Title: hsp-3 – Heat shock 70 kDa protein C, Caenorhabditis elegans

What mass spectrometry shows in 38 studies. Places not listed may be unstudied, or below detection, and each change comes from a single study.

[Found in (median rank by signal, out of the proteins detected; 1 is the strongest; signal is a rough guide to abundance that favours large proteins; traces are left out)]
  intestine  rank 27 of 2100 (1 study)
  L4 larva  rank 67 of 3800 (2 studies, 53 to 81)
  whole animal  rank 72 of 4300 (5 studies, 37 to 200)
  young adult  rank 62 of 3000 (4 studies, 41 to 92)
  larva  rank 72 of 3300 (1 study)
  whole body  rank 80 of 3300 (10 studies, middle half 68 to 130)
  gonad  rank 84 of 2500 (1 study)
  whole body (Caenorhabditis elegans with Salmonella enterica)  rank 31 of 320 (1 study)
  dauer larva  rank 97 of 3100 (1 study)
  whole organism  rank 140 of 3800 (7 studies, 58 to 320)
  gravid adult  rank 180 of 3400 (1 study)
  adult worm  rank 150 of 2100 (1 study)
  whole worm  rank 150 of 1400 (1 study)
  embryo  rank 280 of 1900 (1 study)
  germline  rank 180 of 720 (1 study)

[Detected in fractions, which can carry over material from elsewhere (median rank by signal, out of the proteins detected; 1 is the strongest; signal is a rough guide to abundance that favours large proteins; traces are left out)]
  L4 larva, mitochondria  rank 33 of 5900 (1 study)
  whole-animal lysate, insoluble fraction  rank 54 of 2700 (1 study)
  whole-animal lysate, soluble fraction  rank 79 of 4000 (1 study)
  whole animal, polysomes  rank 100 of 2900 (1 study)
  larva, soluble fraction  rank 64 of 790 (1 study)
  whole animal, insoluble fraction  rank 170 of 3900 (1 study)

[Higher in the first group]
  whole day 5 adult Caenorhabditis elegans worms | rpn-6 RNAi vs empty vector RNAi | 1.8-fold (n=3)

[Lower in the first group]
  single whole adult Caenorhabditis elegans worms | adult day 10 vs adult day 1 | 1.8-fold (n=10)
  insoluble protein aggregates from Caenorhabditis elegans | day 6 vs day 0, wild type | 1.7-fold (n=3)
  insoluble fraction of lysate from non-synchronized hsp-17 deletion Caenorhabditis elegans heated at 37 °C | added Sip1 vs no added chaperone | 2.7-fold (n=4)
  whole adult C. elegans worms | day 15 vs day 1 of adulthood, wild type | 2-fold (n=4)

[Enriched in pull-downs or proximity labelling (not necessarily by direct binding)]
  immunoprecipitates from embryonic extract of Caenorhabditis elegans expressing GFP-tagged SNA-1 | GFP-SNA-1 anti-GFP pull-down vs control beads | 5.2-fold (n=3)
  anti-GFP pull-downs from embryo extracts of C. elegans expressing SNA-2::GFP | SNA-2::GFP pull-down vs control beads | quantified only in SNA-2 GFP IP (n=4)
  anti-GFP pull-downs from embryo extracts of C. elegans expressing SNA-2::GFP and auxin-degron-tagged SNA-3 | SNA-2::GFP pull-down vs control beads, DMSO-treated embryos | quantified only in DMSO GFP IP (n=3)
  anti-GFP pull-downs from embryo extracts of C. elegans expressing SNA-2::GFP and auxin-degron-tagged SNA-3 | SNA-2::GFP pull-down vs control beads, 5-Ph-IAA-AM-treated embryos | quantified only in auxin GFP IP (n=3)
  biotinylated DNA pull-downs from nuclear-enriched extracts of gravid adult Caenorhabditis elegans | telomeric DNA (TTAGGC)n pull-down vs control DNA (AGGTCA)n pull-down | 2.5-fold (n=8, technical repeats)

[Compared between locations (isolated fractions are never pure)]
  Caenorhabditis elegans | gonad vs intestine, single-worm tissue | 2.5-fold lower (n=6)
  Caenorhabditis elegans | gonad vs intestine, tissue pooled from five worms | 3.2-fold lower (n=4)
  Caenorhabditis elegans | gonad vs intestine | 9.2-fold lower (n=3)